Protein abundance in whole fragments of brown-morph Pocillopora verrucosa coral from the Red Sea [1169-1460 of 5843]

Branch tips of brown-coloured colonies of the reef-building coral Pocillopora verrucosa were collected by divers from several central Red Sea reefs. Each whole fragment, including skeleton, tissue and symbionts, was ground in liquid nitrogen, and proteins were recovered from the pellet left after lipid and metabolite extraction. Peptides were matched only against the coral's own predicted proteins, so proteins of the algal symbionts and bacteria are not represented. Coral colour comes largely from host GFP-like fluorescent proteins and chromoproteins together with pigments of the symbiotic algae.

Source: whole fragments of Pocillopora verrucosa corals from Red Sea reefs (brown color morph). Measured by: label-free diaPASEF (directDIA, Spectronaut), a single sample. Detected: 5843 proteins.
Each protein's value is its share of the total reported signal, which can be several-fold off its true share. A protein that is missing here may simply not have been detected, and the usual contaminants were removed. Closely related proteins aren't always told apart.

Pver_g3145.t1 V-type proton ATPase subunit F (V-ATPase subunit F) (V-ATPase 14 kDa subunit) (Vacuolar proton pump subunit F) [0.016%]
Pver_g2033.t1 T-complex protein 1 subunit beta (TCP-1-beta) (CCT-beta) [0.016%]
Pver_g10901.t1 Oncoprotein-induced transcript 3 protein (Liver-specific zona pellucida domain-containing protein) [0.016%]
Pver_split_gene_g5260-g5260.t1-m211 Adipocyte plasma membrane-associated protein (Protein BSCv) [0.016%]
Pver_g12449.t2 Dual specificity tyrosine-phosphorylation-regulated kinase 2 (EC 2.7.12.1) [0.016%]
Pver_g5752.t1 Uncharacterized protein [0.016%]
Pver_g13624.t1 Acetyl-CoA carboxylase (ACC) (EC 6.4.1.2) [0.016%]
Pver_g5353.t1 Mechanosensory protein 2 [0.016%]
Pver_g1577.t1 [0.016%]
Pver_g16045.t1 Angiotensin-converting enzyme (ACE) (EC 3.2.1.-) (EC 3.4.15.1) (Dipeptidyl carboxypeptidase I) (Kininase II) [0.016%]
Pver_g9251.t1 Signal recognition particle subunit SRP72 (SRP72) (Signal recognition particle 72 kDa protein) [0.016%]
Pver_g14474.t1 Smoothelin-like protein 1 [0.016%]
Pver_g4716.t1 Utrophin [0.016%]
Pver_g13042.t1 [0.016%]
Pver_g3629.t2 Alkaline phosphatase, tissue-nonspecific isozyme (AP-TNAP) (TNSALP) (EC 3.1.3.1) (Alkaline phosphatase liver/bone/kidney isozyme) [0.016%]
Pver_g11324.t2 Arylsulfatase J (ASJ) (EC 3.1.6.-) [0.016%]
Pver_g26356.t1 Cytospin-A (SPECC1-like protein) (Sperm antigen with calponin homology and coiled-coil domains 1-like) [0.015%]
Pver_g9186.t1 Uncharacterized protein [0.015%]
Pver_g9357.t1 Guanidinobutyrase (EC 3.5.3.7) [0.015%]
Pver_g14882.t1 Mechanosensory protein 2 [0.015%]
Pver_g4551.t2 [0.015%]
Pver_g22923.t1 Barrier-to-autointegration factor B [0.015%]
Pver_g15412.t1 Plasma kallikrein (EC 3.4.21.34) (Fletcher factor) (Kininogenin) (Plasma prekallikrein) [0.015%]
Pver_g23652.t1 Peroxidasin homolog (EC 1.11.1.7) (Melanoma-associated antigen MG50) (Vascular peroxidase 1) (p53-responsive gene 2 protein) [0.015%]
Pver_g15677.t1 Eukaryotic initiation factor 4A-II (eIF-4A-II) (eIF4A-II) (EC 3.6.4.13) (ATP-dependent RNA helicase eIF4A-2) [0.015%]
Pver_g12471.t1 Uncharacterized protein [0.015%]
Pver_g26014.t1 Ras-related protein Rab-14 [0.015%]
Pver_g23741.t2 Arabinose 5-phosphate isomerase KdsD (API) (EC 5.3.1.13) (Pa-KdsD) [0.015%]
Pver_g2989.t2 Formin-like protein 1 (CLL-associated antigen KW-13) (Leukocyte formin) [0.015%]
Pver_g11660.t1 Hydroxysteroid dehydrogenase-like protein 2 (EC 1.-.-.-) [0.015%]
Pver_g17948.t1 Uncharacterized protein [0.015%]
Pver_g6972.t2 Coatomer subunit gamma-1 (Gamma-1-coat protein) (Gamma-1-COP) [0.015%]
Pver_g12304.t1 Septin-7 (CDC10 protein homolog) [0.015%]
Pver_g22914.t1 Protein kinase domain-containing protein [0.015%]
Pver_g11004.t1 Probable prolyl 4-hydroxylase 4 (AtP4H4) (EC 1.14.11.2) [0.015%]
Pver_g2352.t2 Potassium voltage-gated channel subfamily A member 2 (MK2) (Voltage-gated potassium channel subunit Kv1.2) [0.015%]
Pver_g17388.t2 Arachidonate 5-lipoxygenase (5-LO) (5-lipoxygenase) (EC 1.13.11.34) [0.015%]
Pver_g18164.t1 Tyrosinase (EC 1.14.18.1) (Monophenol monooxygenase) [0.015%]
Pver_g10384.t1 [0.015%]
Pver_g6369.t1 High mobility group protein HMGI-C (High mobility group AT-hook protein 2) [0.015%]
Pver_g17223.t1 [0.015%]
Pver_g8067.t1 Dorsal-ventral patterning tolloid-like protein 1 (EC 3.4.24.-) (Mini fin protein) [0.015%]
Pver_g6370.t2 Peptide methionine sulfoxide reductase MsrB (EC 1.8.4.12) (Peptide-methionine (R)-S-oxide reductase) [0.015%]
Pver_g23586.t1 Uncharacterized protein [0.015%]
Pver_g4701.t1 NADH-ubiquinone oxidoreductase 75 kDa subunit, mitochondrial (EC 1.6.99.3) (EC 7.1.1.2) (Complex I-75kD) (CI-75kD) [0.015%]
Pver_g653.t1 Multifunctional protein ADE2 [0.015%]
Pver_g14471.t1 DDRGK domain-containing protein 1 [0.015%]
Pver_g7337.t2 Coronin-7 (Crn7) [0.015%]
Pver_g22954.t2 Uncharacterized protein [0.015%]
Pver_g17162.t2 Cubilin (460 kDa receptor) (Intestinal intrinsic factor receptor) (Intrinsic factor-cobalamin receptor) (Intrinsic factor-vitamin B12 receptor) [0.015%]
Pver_g462.t1 Phospholipase A2 (EC 3.1.1.4) (Group IB phospholipase A2) (PLA2-Ib) (Phosphatidylcholine 2-acylhydrolase 1B) [0.015%]
Pver_g14.t1 Programmed cell death protein 5 [0.015%]
Pver_g23181.t1 CUB and peptidase domain-containing protein 1 [0.015%]
Pver_g23397.t1 G-protein-signaling modulator 2 (Mosaic protein LGN) [0.015%]
Pver_g2817.t1 Clathrin heavy chain 1 [0.015%]
Pver_g4746.t1 Hypoxia up-regulated protein 1 (150 kDa oxygen-regulated protein) (ORP-150) (170 kDa glucose-regulated protein) (GRP-170) [0.015%]
Pver_g12317.t1 Serotransferrin [0.015%]
Pver_g15488.t1 Uncharacterized protein [0.015%]
Pver_g15604.t2 [0.015%]
Pver_g9543.t1 NADH dehydrogenase [ubiquinone] 1 beta subcomplex subunit 9 (Complex I-B22) (CI-B22) (NADH-ubiquinone oxidoreductase B22 subunit) [0.015%]
Pver_g2463.t1 Fibroblast growth factor receptor 3 (FGFR-3) (EC 2.7.10.1) (CD antigen CD333) [0.015%]
Pver_g7025.t1 Pyridoxal kinase (EC 2.7.1.35) (Pyridoxine kinase) [0.015%]
Pver_g1618.t1 [0.015%]
Pver_g5543.t2 Glutamyl aminopeptidase (EAP) (EC 3.4.11.7) (Aminopeptidase A) (AP-A) (CD antigen CD249) [0.015%]
Pver_g8724.t2 Tyrosine kinase receptor Cad96Ca (EC 2.7.10.1) (Cadherin-96Ca) (Tyrosine kinase receptor HD-14) [0.015%]
Pver_g17348.t1 Universal stress protein MJ0577 (USP MJ0577) [0.015%]
Pver_g7609.t1 Crk-like protein [0.015%]
Pver_g4944.t1 Charged multivesicular body protein 5 (Chromatin-modifying protein 5) [0.015%]
Pver_g6104.t1 [0.015%]
Pver_g507.t1 Cytochrome P450 10 (EC 1.14.-.-) (CYPX) [0.015%]
Pver_g4119.t1 RNA-binding region-containing protein 3 (RNA-binding motif protein 40) (RNA-binding protein 40) [0.015%]
Pver_g4242.t1 [0.015%]
Pver_g6486.t1 Epidermal growth factor receptor kinase substrate 8 [0.015%]
Pver_g12378.t1 Glutathione reductase, mitochondrial (GR) (GRase) (EC 1.8.1.7) [0.015%]
Pver_g3158.t2 Peroxisomal trans-2-enoyl-CoA reductase (EC 1.3.1.38) [0.015%]
Pver_g6575.t1 Signal recognition particle 14 kDa protein (SRP14) (18 kDa Alu RNA-binding protein) [0.015%]
Pver_g5869.t1 Proto-oncogene tyrosine-protein kinase Yrk (EC 2.7.10.2) (Yes-related kinase) (p60-Yrk) [0.015%]
Pver_g8011.t1 Protein NATD1 (N-acetyltransferase domain-containing protein 1) [0.015%]
Pver_g25930.t1 WAS/WASL-interacting protein family member 3 [0.015%]
Pver_g11011.t1 Protein DDI1 homolog 2 (EC 3.4.23.-) [0.015%]
Pver_g5167.t1 CDC42 small effector protein 2 [0.015%]
Pver_g9893.t1.1.5de5ca5c Hephaestin-like protein (EC 1.-.-.-) [0.015%]
Pver_g4373.t1 LRP chaperone MESD (LDLR chaperone MESD) (Mesoderm development candidate 2) (Mesoderm development protein) [0.015%]
Pver_g25625.t1 Peflin (PEF protein with a long N-terminal hydrophobic domain) (Penta-EF hand domain-containing protein 1) [0.015%]
Pver_g3624.t1 Uncharacterized protein [0.015%]
Pver_g466.t1 Fructose-2,6-bisphosphatase TIGAR B (EC 3.1.3.46) (TP53-induced glycolysis and apoptosis regulator B) [0.014%]
Pver_g6348.t2 [0.014%]
Pver_g9345.t1 Ribonuclease kappa-B (RNase K-B) (RNase kappa-B) (EC 3.1.-.-) (Cc RNase) [0.014%]
Pver_g9422.t1 [0.014%]
Pver_g1863.t1 Alkaline phosphatase, tissue-nonspecific isozyme (AP-TNAP) (TNSALP) (EC 3.1.3.1) (Alkaline phosphatase liver/bone/kidney isozyme) [0.014%]
Pver_g26109.t1 Blastula protease 10 (EC 3.4.24.-) [0.014%]
Pver_g3514.t1 Guanylate-binding protein 6 (GTP-binding protein 6) (GBP-6) (Guanine nucleotide-binding protein 6) [0.014%]
Pver_g3387.t1 Protein OSCP1 [0.014%]
Pver_g12784.t1 [0.014%]
Pver_g18496.t1 Arsenite methyltransferase (EC 2.1.1.137) (Methylarsonite methyltransferase) (S-adenosyl-L-methionine:arsenic(III) methyltransferase) [0.014%]
Pver_g5994.t1 Choline transporter-like protein 4 (Solute carrier family 44 member 4) [0.014%]
Pver_g4723.t2 Excitatory amino acid transporter 2 (GLT-1) (Sodium-dependent glutamate/aspartate transporter 2) (GLUT-R) (Solute carrier family 1 member 2) [0.014%]
Pver_g9391.t1 Isocitrate dehydrogenase [0.014%]
Pver_g17636.t1 SHC-transforming protein 1 (Src homology 2 domain-containing-transforming protein C1) (SH2 domain protein C1) (p60Shc) [0.014%]
Pver_g3261.t2 Calcium/calmodulin-dependent protein kinase type 1 (EC 2.7.11.17) (CaM kinase I) (CaM-KI) (CaM kinase I alpha) (CaMKI-alpha) [0.014%]
Pver_g9432.t1 Chymotrypsin-C (EC 3.4.21.2) (Caldecrin) [0.014%]
Pver_g12766.t1 TENA_THI-4 domain-containing protein [0.014%]
Pver_g6548.t1 Serine/threonine-protein kinase OSR1 (EC 2.7.11.1) (Oxidative stress-responsive 1 protein) [0.014%]
Pver_g16017.t1 Charged multivesicular body protein 4b (Chromatin-modifying protein 4b) (CHMP4b) [0.014%]
Pver_g2260.t2 Cytosolic phospholipase A2 (cPLA2) (Phospholipase A2 group IVA) [0.014%]
Pver_g5269.t1 Scaffold attachment factor B1 (SAF-B) (SAF-B1) [0.014%]
Pver_g13880.t1 Aminoacyl tRNA synthase complex-interacting multifunctional protein 2 (Multisynthase complex auxiliary component p38) (Protein JTV-1) [0.014%]
Pver_g10557.t1 Calcyclin-binding protein (CacyBP) [0.014%]
Pver_g932.t2 Calpain-5 (EC 3.4.22.-) (Calpain htra-3) (New calpain 3) (nCL-3) [0.014%]
Pver_novel_model_251_5de57afd.1.5de5ca01 Gamma-tubulin complex component 2 (GCP-2) [0.014%]
Pver_g11845.t1 Acidic mammalian chitinase (AMCase) (EC 3.2.1.14) (YNL) [0.014%]
Pver_g3546.t2 Lysosomal alpha-glucosidase (EC 3.2.1.20) (Acid maltase) [0.014%]
Pver_g26065.t1 Tectonic-3 [0.014%]
Pver_g2978.t1 Acid sphingomyelinase-like phosphodiesterase 3a (ASM-like phosphodiesterase 3a) (EC 3.1.4.-) [0.014%]
Pver_g12448.t1 Dihydroxy-acid dehydratase (DAD) (EC 4.2.1.9) [0.014%]
Pver_g7979.t1 [0.014%]
Pver_g8050.t1 Uncharacterized skeletal organic matrix protein 4 (Uncharacterized SOMP-4) [0.014%]
Pver_g18533.t1 Acid phosphatase type 7 (EC 3.1.3.2) (Purple acid phosphatase long form) [0.014%]
Pver_g8844.t1 Sulfotransferase family cytosolic 1B member 1 (ST1B1) (Sulfotransferase 1B1) (EC 2.8.2.-) (Sulfotransferase 1B2) (ST1B2) (Thyroid hormone sulfotransferase) [0.014%]
Pver_g12243.t1 Glycerol-3-phosphate dehydrogenase, mitochondrial (GPD-M) (GPDH-M) (EC 1.1.5.3) [0.014%]
Pver_g122.t1 U-actitoxin-Avd3m (U-AITX-Avd3m) (AsKC10) [0.014%]
Pver_g9650.t1 Syntaxin-17 [0.014%]
Pver_g6730.t1 Enhancer of mRNA-decapping protein 4 [0.014%]
Pver_g13870.t1 Forkhead box protein K1 (Myocyte nuclear factor) (MNF) [0.014%]
Pver_g2923.t1 Uncharacterized protein [0.014%]
Pver_g15648.t1 Putative cuticle collagen 90 [0.014%]
Pver_g339.t1 Cell wall protein PRY3 (Pathogenesis-related protein 3) [0.014%]
Pver_g6215.t2 Ethanolamine-phosphate cytidylyltransferase (EC 2.7.7.14) (CTP:phosphoethanolamine cytidylyltransferase) (Phosphorylethanolamine transferase) [0.014%]
Pver_g2295.t1 Calumenin [0.014%]
Pver_g15923.t1 Catenin beta (Beta-catenin) [0.014%]
Pver_g9860.t1 Carbonyl reductase [0.014%]
Pver_g4972.t1 Bifunctional purine biosynthesis protein PURH [0.014%]
Pver_g9767.t1 Sushi, von Willebrand factor type A, EGF and pentraxin domain-containing protein 1 (Polydom) [0.014%]
Pver_g17607.t1 [0.014%]
Pver_g3173.t1 Fibropellin-1 (Epidermal growth factor-related protein 1) (Fibropellin-I) (SpEGF I) (UEGF-1) [0.014%]
Pver_g4794.t1 40S ribosomal protein S6 [0.014%]
Pver_g4547.t1 Ectonucleoside triphosphate diphosphohydrolase 2 (NTPDase 2) (EC 3.6.1.-) (CD39 antigen-like 1) (Ecto-ATP diphosphohydrolase 2) (Ecto-ATPDase 2) (Ecto-ATPase 2) [0.014%]
Pver_g7192.t1 [0.014%]
Pver_g9902.t2 Plexin-A4 [0.014%]
Pver_g1309.t1 Uncharacterized protein [0.014%]
Pver_g13890.t1 Elongation factor 1-delta (EF-1-delta) [0.014%]
Pver_g16660.t1 Peptidyl-prolyl cis-trans isomerase-like 1 (PPIase) (EC 5.2.1.8) (Rotamase) [0.014%]
Pver_g12066.t2 Tyrosine-protein kinase Btk29A (EC 2.7.10.2) (Dsrc28C) (Dsrc29a) [0.014%]
Pver_g9255.t1 Arsenite methyltransferase (EC 2.1.1.137) (Methylarsonite methyltransferase) (S-adenosyl-L-methionine:arsenic(III) methyltransferase) [0.014%]
Pver_g16125.t1 [0.014%]
Pver_g13740.t1 [0.014%]
Pver_g5246.t1 [0.014%]
Pver_g1407.t2 Glucosidase 2 subunit beta (80K-H protein) (Glucosidase II subunit beta) (Protein kinase C substrate 60.1 kDa protein heavy chain) (PKCSH) [0.014%]
Pver_g8013.t2 Glutamine-rich protein 2 [0.014%]
Pver_g4531.t1 Nuclease (EC 3.1.30.-) (Endonuclease) [0.014%]
Pver_g10618.t1 Dystrophin [0.014%]
Pver_g9091.t1 A disintegrin and metalloproteinase with thrombospondin motifs 18 (ADAM-TS 18) (ADAM-TS18) (ADAMTS-18) (EC 3.4.24.-) [0.014%]
Pver_g19217.t1 Heterogeneous nuclear ribonucleoprotein M (hnRNP M) [0.014%]
Pver_g6115.t1 [0.014%]
Pver_g442.t1 Sodium- and chloride-dependent GABA transporter 2 (GAT-2) (Solute carrier family 6 member 13) [0.014%]
Pver_g3638.t1 Cytochrome P450 3A7 (EC 1.14.14.1) (CYPIIIA7) (Cytochrome P450-HFLA) (P450HLp2) [0.014%]
Pver_g14830.t1.1.5de5cad3 BAG family molecular chaperone regulator 1 (BAG-1) (Bcl-2-associated athanogene 1) [0.014%]
Pver_g4318.t2 Uncharacterized protein [0.014%]
Pver_g12170.t1 28S ribosomal protein S6, mitochondrial (MRP-S6) (S6mt) [0.014%]
Pver_g11203.t1 Transmembrane emp24 domain-containing protein [0.014%]
Pver_g9399.t1 TNF receptor-associated factor family protein DDB_G0272340 [0.014%]
Pver_g3850.t2 Pyridoxal phosphate phosphatase PHOSPHO2 (EC 3.1.3.74) [0.014%]
Pver_g20277.t1 Uncharacterized protein [0.014%]
Pver_g2608.t1 [0.014%]
Pver_g505.t1 Ankyrin repeat domain-containing protein SOWAHA (Ankyrin repeat domain-containing protein 43) (Protein sosondowah homolog A) [0.013%]
Pver_g23287.t1 Glycogenin-1 (GN-1) (GN1) (EC 2.4.1.186) [0.013%]
Pver_g12596.t1 Cubilin (Intrinsic factor-cobalamin receptor) [0.013%]
Pver_g2583.t2 Uncharacterized protein [0.013%]
Pver_g16667.t2 60S ribosomal protein L5 (Large ribosomal subunit protein uL18) [0.013%]
Pver_g17039.t1 Glutathione S-transferase (EC 2.5.1.18) (GST class-sigma) (Major allergen Bla g 5) (allergen Bla g 5) [0.013%]
Pver_g17874.t1 CUB and peptidase domain-containing protein 1 [0.013%]
Pver_g9227.t1 Annexin A7 (Annexin VII) (Annexin-7) (Synexin) [0.013%]
Pver_g4358.t1 Uncharacterized protein [0.013%]
Pver_g18144.t1 Xanthine dehydrogenase/oxidase [0.013%]
Pver_g1118.t1 Arginine and glutamate-rich protein 1 [0.013%]
Pver_g2305.t1 Cysteine desulfurase (EC 2.8.1.7) (Selenocysteine beta-lyase) (SCL) (Selenocysteine lyase) (EC 4.4.1.16) (Selenocysteine reductase) [0.013%]
Pver_g16916.t1 Ubiquitin carboxyl-terminal hydrolase 14 (EC 3.4.19.12) (Deubiquitinating enzyme 14) (Ubiquitin thioesterase 14) (Ubiquitin-specific-processing protease 14) [0.013%]
Pver_g37.t1 golgin subfamily B member 1 isoform X2 [0.013%]
Pver_g12329.t1 Uncharacterized protein [0.013%]
Pver_g26139.t1 ABC transporter G family member 28 (ABC transporter ABCG.28) (AtABCG28) (Putative white-brown complex homolog protein 29) (AtWBC29) [0.013%]
Pver_g8241.t1 Adhesion G protein-coupled receptor E2 (EGF-like module receptor 2) (EGF-like module-containing mucin-like hormone receptor-like 2) (CD antigen CD312) [0.013%]
Pver_g18836.t1 Actin, cytoskeletal 1 (LPC1) [0.013%]
Pver_g18889.t1 Fibroblast growth factor receptor 3 (FGFR-3) (EC 2.7.10.1) (Tyrosine kinase receptor CEK2) [0.013%]
Pver_g13082.t2 Uncharacterized protein [0.013%]
Pver_g14832.t1 Balbiani ring protein 3 [0.013%]
Pver_g4493.t1 Hatching enzyme (HE) (HEZ) (EC 3.4.24.12) (Envelysin) (Sea-urchin-hatching proteinase) [0.013%]
Pver_g20521.t1 Neurogenic locus notch homolog protein 1 (Notch 1) (hN1) (Translocation-associated notch protein TAN-1) [0.013%]
Pver_g13301.t1 Neuron navigator 3 [0.013%]
Pver_g9210.t1 [0.013%]
Pver_g7449.t2 Roundabout homolog 2 [0.013%]
Pver_g22878.t1 Olfactomedin-like protein 2B (Photomedin-2) [0.013%]
Pver_g2744.t1 Osteoclast-stimulating factor 1 [0.013%]
Pver_g6182.t1 Ras-related protein RABD2a (AtRABD2a) (Ras-related protein Ara-5) (Ras-related protein Rab1B) (AtRab1B) [0.013%]
Pver_g6672.t1 26S proteasome regulatory subunit 8 (26S proteasome AAA-ATPase subunit RPT6) (Proteasome 26S subunit ATPase 5) (Proteasome subunit p45) (p45/SUG) (mSUG1) [0.013%]
Pver_g11381.t1 Collagen alpha-2(IV) chain [0.013%]
Pver_g763.t1 Unconventional myosin-VIIb [0.013%]
Pver_g13485.t1 Sodium- and chloride-dependent GABA transporter 2 (GAT-2) (Solute carrier family 6 member 13) [0.013%]
Pver_g7410.t1 Sacsin (DnaJ homolog subfamily C member 29) (DNAJC29) [0.013%]
Pver_g14559.t1.1.5de5cacd Vitellogenin (VTG) [0.013%]
Pver_g13483.t1 Pre-mRNA-splicing factor prp5 (Complexed with cdc5 protein 1) (Pre-mRNA-processing protein 5) [0.013%]
Pver_g8144.t1 Prefoldin subunit 2 [0.013%]
Pver_g10430.t1 Drebrin-like protein [0.013%]
Pver_g7514.t1 Staphylococcal nuclease domain-containing protein 1 (EC 3.1.31.1) (100 kDa coactivator) (p100 co-activator) [0.013%]
Pver_g11383.t1 Collagen alpha-3(VI) chain [0.013%]
Pver_g8150.t1 Contactin-3 (Brain-derived immunoglobulin superfamily protein 1) (BIG-1) [0.013%]
Pver_g6111.t1 Zinc finger RNA-binding protein [0.013%]
Pver_g5304.t1 Fucose-1-phosphate guanylyltransferase (EC 2.7.7.30) (GDP-L-fucose diphosphorylase) (GDP-L-fucose pyrophosphorylase) [0.013%]
Pver_g10770.t1 Calcium/calmodulin-dependent protein kinase type IV (CaMK IV) (EC 2.7.11.17) (CaM kinase-GR) [0.013%]
Pver_g13752.t1 Uncharacterized protein [0.013%]
Pver_g16384.t1 Death domain-containing protein [0.013%]
Pver_g6446.t1 Predicted protein [0.013%]
Pver_g16039.t1 Beta-galactosidase (EC 3.2.1.23) (Acid beta-galactosidase) (Lactase) [0.013%]
Pver_g5530.t1 Uncharacterized protein [0.013%]
Pver_g14308.t1 Transcriptional activator protein Pur-alpha (Purine-rich single-stranded DNA-binding protein alpha) [0.013%]
Pver_g11303.t1 Eukaryotic translation initiation factor 3 subunit J (eIF3j) [0.013%]
Pver_g5480.t2 Protein kinase C iota type (EC 2.7.11.13) (nPKC-iota) [0.013%]
Pver_g6307.t1 Uncharacterized protein [0.013%]
Pver_g757.t1 Dynein light chain 4, axonemal [0.013%]
Pver_g18934.t1 Aldo-keto reductase family 1 member A1-A (Alcohol dehydrogenase [0.013%]
Pver_g13602.t1 Polypeptide N-acetylgalactosaminyltransferase (EC 2.4.1.-) (Protein-UDP acetylgalactosaminyltransferase) [0.013%]
Pver_g13578.t1 Collagen alpha-1(XII) chain [0.013%]
Pver_g8460.t1 Ras-related protein Rab-37 [0.013%]
Pver_g8333.t1 Programmed cell death protein 10 [0.013%]
Pver_g10051.t2 Pyruvate dehydrogenase E1 component subunit beta, mitochondrial (PDHE1-B) (EC 1.2.4.1) [0.013%]
Pver_g848.t1 [0.013%]
Pver_g13940.t1 Peptidyl-prolyl cis-trans isomerase FKBP14 (PPIase FKBP14) (EC 5.2.1.8) (FK506-binding protein 14) (FKBP-14) (Rotamase) [0.013%]
Pver_g5750.t1 Uncharacterized protein [0.013%]
Pver_g13659.t1 T-complex protein 1 subunit zeta (TCP-1-zeta) (CCT-zeta) [0.013%]
Pver_g3930.t1 Nucleosome assembly protein 1-like 1 (Brain protein DN38) (NAP-1-related protein) [0.013%]
Pver_g25884.t1 Transcription factor SOX-8 [0.013%]
Pver_g26083.t1 26S proteasome regulatory subunit 7 (26S proteasome AAA-ATPase subunit RPT1) (Proteasome 26S subunit ATPase 2) (Protein MSS1) [0.013%]
Pver_g1341.t1 Malate dehydrogenase, cytoplasmic (EC 1.1.1.37) (Cytosolic malate dehydrogenase) [0.013%]
Pver_g10832.t1 Protein SCO1 homolog, mitochondrial [0.013%]
Pver_g13508.t1 Cathepsin L (EC 3.4.22.15) (Cysteine proteinase 1) [0.013%]
Pver_g19218.t1 26S proteasome non-ATPase regulatory subunit 14 (EC 3.4.19.-) (26S proteasome regulatory subunit RPN11) (26S proteasome-associated PAD1 homolog 1) [0.013%]
Pver_g4740.t1 Histone deacetylase complex subunit SAP130 (130 kDa Sin3-associated polypeptide) (Sin3-associated polypeptide p130) [0.013%]
Pver_g13802.t1 Peroxisomal membrane protein PEX14 (PTS1 receptor-docking protein) (Peroxin-14) (Peroxisomal membrane anchor protein PEX14) [0.013%]
Pver_g48.t1 Hemicentin-1 [0.013%]
Pver_g5957.t1 Muscle M-line assembly protein unc-89 (Obscurin) (Uncoordinated protein 89) [0.013%]
Pver_g2461.t1 Kelch-like protein 3 [0.013%]
Pver_g4118.t2 Prominin-1-A (Prominin-like protein 1) [0.013%]
Pver_g13630.t1 Thimet oligopeptidase (EC 3.4.24.15) [0.013%]
Pver_g2296.t1 Calumenin-A [0.013%]
Pver_g25682.t1 Tyrosine kinase receptor Cad96Ca (EC 2.7.10.1) (Cadherin-96Ca) (Tyrosine kinase receptor HD-14) [0.013%]
Pver_g17171.t1 D-inositol 3-phosphate glycosyltransferase [0.013%]
Pver_g19931.t1 Alpha-1B adrenergic receptor [0.013%]
Pver_g4317.t1 Deformed epidermal autoregulatory factor 1 (Protein DEAF-1) [0.013%]
Pver_g113.t1 Alpha-L-fucosidase (EC 3.2.1.51) (Alpha-L-fucoside fucohydrolase) [0.013%]
Pver_g14083.t1 60S ribosomal protein L18 [0.013%]
Pver_g12018.t1 Xylose isomerase (EC 5.3.1.5) [0.013%]
Pver_g283.t1 [0.013%]
Pver_g3710.t1 Tissue factor pathway inhibitor (TFPI) (Extrinsic pathway inhibitor) (EPI) (Lipoprotein-associated coagulation inhibitor) (LACI) [0.013%]
Pver_g17604.t1 [0.013%]
Pver_g5407.t1 Beta-lactamase-like protein 4 [0.013%]
Pver_g3537.t1 CUB and peptidase domain-containing protein 1 [0.013%]
Pver_g9962.t1 Uncharacterized protein [0.013%]
Pver_g16664.t1 Flavin-containing monooxygenase FMO GS-OX-like 9 (EC 1.8.-.-) (Flavin-monooxygenase glucosinolate S-oxygenase-like 9) [0.013%]
Pver_g12799.t1 Neurotrimin [0.013%]
Pver_g11507.t1 Actin cytoskeleton-regulatory complex protein SLA1 [0.013%]
Pver_g16098.t1 Apical junction component 1 homolog [0.013%]
Pver_g8082.t2 Integrin beta-1 (Fibronectin receptor subunit beta) (VLA-4 subunit beta) (CD antigen CD29) [0.013%]
Pver_g7062.t1 PHD finger-like domain-containing protein 5A [0.013%]
Pver_g2051.t1 Glycerophosphodiester phosphodiesterase GDPD5 (EC 3.1.4.46) (Glycerophosphodiester phosphodiesterase 5) (ATGDPD5) [0.013%]
Pver_g2388.t1 Clathrin coat assembly protein AP180 (91 kDa synaptosomal-associated protein) (Clathrin coat-associated protein AP180) (Phosphoprotein F1-20) [0.013%]
Pver_g2806.t1 Serine/arginine-rich splicing factor 4 (Splicing factor, arginine/serine-rich 4) [0.013%]
Pver_g7026.t2 Pirin-like protein [0.013%]
Pver_g14157.t1 Apoptosis inhibitor 5-B (API-5B) [0.013%]
Pver_g15778.t1 CUB and sushi domain-containing protein 3 (CUB and sushi multiple domains protein 3) [0.013%]
Pver_g92.t1 Acid phosphatase type 7 (EC 3.1.3.2) (Purple acid phosphatase long form) [0.013%]
Pver_g15820.t1 NADPH oxidase activator 1 (NOX activator 1) (Antigen NY-CO-31) (NCF2-like protein) (P67phox-like factor) (p51-nox) [0.013%]
Pver_g4917.t1 Isoleucine--tRNA ligase, cytoplasmic (EC 6.1.1.5) (Isoleucyl-tRNA synthetase) (IRS) (IleRS) [0.013%]
Pver_g5035.t1 [0.013%]
Pver_g345.t1 Golgi-associated plant pathogenesis-related protein 1 (GAPR-1) (Golgi-associated PR-1 protein) (Glioma pathogenesis-related protein 2) (GliPR 2) [0.013%]
Pver_g6529.t1 Uncharacterized protein [0.013%]
Pver_g22811.t1 Creatine kinase B-type (EC 2.7.3.2) (B-CK) (Creatine kinase B chain) (Creatine phosphokinase M-type) (CPK-B) [0.013%]
Pver_novel_model_822_5de57afd Uncharacterized protein [0.013%]
Pver_g7020.t1 Afadin (ALL1-fused gene from chromosome 6 protein) (Protein AF-6) (Afadin adherens junction formation factor) [0.013%]
Pver_g23238.t1 RNA-binding protein 26 (CTCL tumor antigen se70-2) (RNA-binding motif protein 26) [0.013%]
Pver_g132.t1 Regulator of microtubule dynamics protein 1 (RMD-1) (hRMD-1) (Protein FAM82B) [0.013%]
Pver_g11988.t1 N-acetylglucosamine-6-sulfatase (EC 3.1.6.14) (Glucosamine-6-sulfatase) (G6S) [0.013%]
Pver_g9903.t1 Phosphoglycerate kinase 1 (EC 2.7.2.3) [0.013%]
Pver_g13412.t1 Fibrinogen C domain-containing protein 1 [0.013%]
Pver_g2508.t1 [0.013%]
Pver_g6237.t1 Ubiquitin-like protein 4A [0.013%]
Pver_g6023.t1 Uncharacterized protein [0.013%]
Pver_g5358.t1 Mechanosensory protein 2 [0.013%]
Pver_g14705.t1 DELTA-stichotoxin-Hcr4a (DELTA-SHTX-Hcr4a) (Cytolysin RTX-A) [0.013%]
Pver_g11459.t1 [0.012%]
Pver_g16628.t1 [0.012%]
Pver_g2567.t1 Probable RNA-directed DNA polymerase from transposon X-element (EC 2.7.7.49) (Reverse transcriptase) [0.012%]
Pver_novel_model_471_5de57afd Brain-specific angiogenesis inhibitor 1-associated protein 2-like protein 1 [0.012%]
Pver_g16548.t1 [0.012%]